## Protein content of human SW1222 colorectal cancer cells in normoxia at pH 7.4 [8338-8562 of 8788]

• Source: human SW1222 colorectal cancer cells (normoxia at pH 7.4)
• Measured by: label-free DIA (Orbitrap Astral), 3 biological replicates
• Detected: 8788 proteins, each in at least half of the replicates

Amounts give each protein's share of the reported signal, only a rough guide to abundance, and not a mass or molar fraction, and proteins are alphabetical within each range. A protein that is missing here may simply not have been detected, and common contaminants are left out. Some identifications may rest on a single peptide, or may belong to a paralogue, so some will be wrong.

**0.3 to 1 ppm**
• AQP3
• ARAP2
• AS3MT
• ATP4A
• BHLHA15
• C12orf57
• CBX7
• CCDC92
• CHCHD7
• CYTH1
• GDPD5
• GPATCH2L
• GRN
• HACD1
• HERPUD2
• JADE1
• LRRC14
• NIPAL3
• NOXO1
• PER1
• PGBD5
• PPM1D
• PTPN14
• R3HDM4
• REV1
• RIT1
• SLC18B1
• SLC22A5
• SNRNP35
• SPIN3
• SSNA1
• TIMM10
• TLDC2
• TTC3
• VWA1
• ZBED5
• ZNF600

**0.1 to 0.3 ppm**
• ABCD4
• ABI3BP
• ACAN
• ADCY7
• ADCY9
• AEN
• AGAP2
• ALG14
• ALPK1
• ANGPTL3
• ANKRD13D
• ANKRD49
• ANKRD9
• ARL15
• ARL5A
• ASB3
• ATP9B
• BCL2L12
• BMAL2
• BTBD1
• BTN3A3
• C1orf122
• C2orf42
• C5orf34
• C9orf152
• CALCOCO1
• CCNE1
• CCNF
• CDC42EP3
• CELSR2
• CEP20
• CFAP410
• CHI3L1
• COL15A1
• COL5A1
• COQ10A
• CRY1
• DEPDC1B
• DGAT1
• DYNC2LI1
• EPG5
• EVA1A
• EZH1
• FAM204A
• FBXO31
• FHIP2B
• FKRP
• FUT11
• FZD7
• GAB1
• HELB
• HOXC11
• HSH2D
• ID1
• ID3
• IFT172
• IMMP1L
• IQSEC2
• JRK
• KBTBD6
• KIAA1958
• KIF18A
• KPNA5
• LDHD
• LFNG
• LMO4
• LPXN
• LRG1
• LRP11
• LY6G6D
• MAP1LC3A
• MAPKBP1
• MBOAT2
• MCL1
• MDK
• MFSD14B
• MIX23
• MORC4
• MSANTD4
• MTMR8
• MUC1
• MUC5B
• NAA60
• NCF2
• NDUFA3
• NEIL1
• NFE2L1
• NFE2L3
• NID1
• NME4
• NOXA1
• NPHP3
• NRBP2
• NUS1
• OPN1SW
• PALM2AKAP2
• PCDHB14
• PDZK1
• PEX10
• PEX12
• PGAP2
• PHLDA3
• PIGM
• PITPNM3
• PLEKHG2
• PLEKHJ1
• PLK4
• PLPP3
• PLXND1
• POLL
• PPP2R3B
• PRDM4
• PSTK
• PTK6
• PTPRJ
• RASL11A
• RBM41
• RCAN3
• RFXAP
• RHCG
• RIC1
• RILPL2
• RPL22L1
• RSPH1
• SAT2
• SCLT1
• SEMA4D
• SENP5
• SEZ6L2
• SFI1
• SGTB
• SKAP2
• SLC25A21
• SLC25A23
• SLC35D1
• SLC38A9
• SLC39A2
• SLC6A9
• SLCO3A1
• SLF2
• SNAI1
• SNAPC3
• SNRK
• SNX21
• SOCS6
• SPARC
• SPCS1
• SRRD
• STK32C
• STOML1
• STX2
• SUFU
• SVBP
• SWSAP1
• TCP11L1
• TLNRD1
• TMC7
• TMEM128
• TMEM219
• TPCN1
• TRAF3IP1
• TSNARE1
• TXNDC11
• UBL3
• UST
• UTY
• VTI1A
• WNK4
• WSB2
• ZBTB17
• ZC3H12D
• ZER1
• ZFP90
• ZNF14
• ZNF165
• ZNF200
• ZNF276
• ZNF280B
• ZNF445
• ZNF490
• ZNF518A
• ZNF595
• ZNF623
• ZNF692
• ZNF780A
• ZNF84
• ZNHIT1
• ZSCAN25